Homo sapiens C5AR1, C5a anaphylatoxin chemotactic receptor 1 [P21730]

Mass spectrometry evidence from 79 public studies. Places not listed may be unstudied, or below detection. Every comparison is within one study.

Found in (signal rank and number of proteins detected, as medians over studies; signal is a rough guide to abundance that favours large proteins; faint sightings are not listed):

- intermediate monocytes; #310 of 4100 (1 study)
- neutrophils; #410 of 3100 (4 studies, 340 to 1900)
- sputum; #420 of 2600 (1 study)
- blood neutrophils; #540 of 3500 (10 studies, middle half 400 to 680)
- iPSC-derived macrophages; #970 of 4500 (4 studies, 850 to 1700)
- monocyte-derived macrophages; #1000 of 4300 (9 studies, middle half 500 to 2000)
- pelvis bone marrow; #1100 of 5500 (1 study)
- microglia; #1400 of 7200 (1 study)
- circulating osteoprogenitor cells; #920 of 2900 (1 study)
- THP-1 macrophages; #1400 of 5500 (6 studies, 620 to 3300)
- iPSC-derived microglia; #1700 of 6500 (3 studies, 860 to 2500)
- intervertebral disc (Homo sapiens with Mycobacterium tuberculosis); #940 of 1400 (1 study)
- lung tumor; #2200 of 6800 (2 studies, 1300 to 3200)
- blood; #1600 of 3400 (1 study)
- monocytes (Homo sapiens with Zika virus); #1600 of 2800 (1 study)
- monocytes; #1600 of 3000 (3 studies, 1500 to 2700)
- uterine fluid; #1600 of 2400 (1 study)
- pelvis; #2500 of 5400 (1 study)
- low-density neutrophils; #1900 of 3200 (1 study)
- vertebra; #2600 of 5700 (1 study)
- carotid atherosclerotic plaque; #2400 of 4400 (1 study)
- skull; #2600 of 5100 (1 study)
- skin mast cells; #2000 of 2900 (1 study)
- THP-1 macrophages (Homo sapiens with Vaccinia virus); #3200 of 7200 (1 study)
- head and neck squamous cell carcinoma tumor; #3700 of 9200 (1 study)
- NB4 cells; #2400 of 3800 (1 study)
- tumor-associated macrophages; #2700 of 4700 (2 studies, 1400 to 4000)
- pleura; #3000 of 5500 (1 study)
- craniopharyngioma; #3600 of 5300 (1 study)
- melanoma; #4300 of 7300 (1 study)
- liver metastasis; #4400 of 7000 (1 study)
- synovial membrane; #4500 of 7000 (1 study)
- thoracic aorta; #4500 of 6800 (1 study)
- lung; #5300 of 8800 (3 studies, 3500 to 6400)
- pancreatic tumor; #5000 of 7600 (1 study)
- colorectal tumor; #6100 of 10000 (1 study)
- ovarian tumor; #6000 of 8900 (1 study)

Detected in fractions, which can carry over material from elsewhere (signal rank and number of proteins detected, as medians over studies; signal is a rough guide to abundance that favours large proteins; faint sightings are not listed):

- monocyte-derived macrophages, cell surface; #45 of 890 (1 study)
- CD14+ monocytes, cell surface; #40 of 500 (1 study)
- monocytes, cell surface; #45 of 500 (1 study)
- PLB-985 cells, extracellular vesicles (Homo sapiens with Aspergillus fumigatus); #280 of 1500 (1 study)
- PLB-985 cells, extracellular vesicles; #290 of 1500 (1 study)
- saliva, extracellular vesicles; #320 of 1100 (1 study)

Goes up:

- 7 days storage vs immediate processing, citrate tube [large extracellular vesicles isolated from blood plasma of healthy adults]: 9.4× (n=3)
- M2c (M-CSF, then IL-10) vs M1 (GM-CSF, then LPS and IFN-γ) [primary human monocyte-derived macrophages differentiated in vitro from blood CD14+ monocytes]: 4.4× (n=4)
- CAF-induced MDSC vs immature dendritic cells [monocyte-derived myeloid cells from healthy human blood donors]: quantified only in CAF-induced MDSC (n=3)
- IFN-γ (48 h) vs no IFN-γ, both with PTP4A1 siRNA [human NCI-H1944 lung adenocarcinoma cells]: 1.4× (n=3)
- LPS (100 ng/ml, 8 h) vs unstimulated [PMA-differentiated human THP-1 cells expressing dCas9-KRAB (CRISPRi)]: 2.3× (n=6)
- PMA-differentiated M0 macrophages vs undifferentiated THP-1 monocytes [PMA-differentiated human THP-1 macrophages vs human THP-1 cells]: quantified only in M0 (n=3)

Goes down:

- adrenocortical tumour vs normal adrenal tissue [adrenal gland tissue from children]: 1.8× (n=32)
- IFNα2a vs untreated [cell surface-enriched proteins from primary human CD14+ monocytes cultured overnight]: 1.9× (n=5)
- IFNγ plus LPS (48 h) vs untreated [macrophages differentiated from human induced pluripotent stem cells]: 3.1× (n=3)
- IL-4 (48 h) vs untreated [macrophages differentiated from human induced pluripotent stem cells]: 3.1× (n=3)
- large cell neuroendocrine carcinoma vs adenocarcinoma [early-stage non-small cell lung cancer tumours]: 1.4× (n=10)
- interferon gamma (M1 polarisation) vs M-CSF-only control [surface proteins of human monocyte-derived macrophages differentiated in culture from CD14+ blood monocytes]: 3.1× (n=2)
- interleukin-4 (M2a polarisation) vs M-CSF-only control [surface proteins of human monocyte-derived macrophages differentiated in culture from CD14+ blood monocytes]: 3.5× (n=2)
- rosiglitazone vs DMSO (8 days) [in vitro differentiated human SGBS adipocytes]: 3.2× (n=3)
- 10 µM TBBPA vs DMSO (8 days) [in vitro differentiated human SGBS adipocytes]: 3.4× (n=4)
- 10 µM TBBPS vs DMSO (8 days) [in vitro differentiated human SGBS adipocytes]: 3.8× (n=4)
- 10 µM TCBPS vs DMSO (8 days) [in vitro differentiated human SGBS adipocytes]: 1.8× (n=4)
- primary ciliary dyskinesia vs cystic fibrosis before therapy [sputum of adults and adolescents]: 2.1× (n=29)
- M2-like polarization (IL-4 + IL-13) vs M0 macrophages [PMA-differentiated human THP-1 macrophages]: 2.2× (n=3)

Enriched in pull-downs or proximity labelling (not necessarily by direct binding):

- MyrPalm-BirA* with biotin vs non-targeted BirA* [streptavidin pull-downs from human cells expressing MyrPalm-BirA* vs streptavidin pull-downs from human cells expressing BirA*]: quantified only in MyrPalm plus biotin (n=3)
- MyrPalm-BirA* with biotin vs non-targeted BirA* [streptavidin pull-downs from sucrose-gradient fractions of human cells expressing MyrPalm-BirA* vs streptavidin pull-downs from sucrose-gradient fractions of human cells expressing BirA*]: quantified only in MyrPalm plus biotin (n=2)

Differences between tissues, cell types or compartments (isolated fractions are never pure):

- adipocyte-fraction EVs vs stromal vascular fraction EVs [Homo sapiens extracellular vesicles]: 3.2× lower (n=11)
- low-density vs normal-density neutrophils, both from G-CSF-treated donors [Homo sapiens]: 12× lower (n=6)
- low-density vs normal-density neutrophils, both after surgery [Homo sapiens]: 8× lower (n=4)

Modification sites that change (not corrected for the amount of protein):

- K346 ubiquitylation (GlyGly on lysine) (P21730): atrial fibrillation vs sinus rhythm [left atrial appendage tissue of patients undergoing cardiac valve surgery]: 2× lower (n=3)
- S327 phosphorylation (P21730): M2a (M-CSF, then IL-4 and IL-13) vs M1 (GM-CSF, then LPS and IFN-γ) [primary human monocyte-derived macrophages differentiated in vitro from blood CD14+ monocytes]: 5.8× higher (n=4)